Title: PADG_12253 (60S ribosomal protein L3) in Paracoccidioides brasiliensis

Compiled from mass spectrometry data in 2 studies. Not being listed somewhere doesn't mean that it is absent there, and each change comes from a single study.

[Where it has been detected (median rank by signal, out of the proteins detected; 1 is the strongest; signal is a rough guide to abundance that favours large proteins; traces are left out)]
- cultured cells  #590 of 1800 (1 study)
- yeast cells  #490 of 1200 (1 study)

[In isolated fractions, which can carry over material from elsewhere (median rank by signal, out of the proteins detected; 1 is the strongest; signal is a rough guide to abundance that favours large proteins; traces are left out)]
- cultured cells, extracellular vesicles  #48 of 660 (1 study)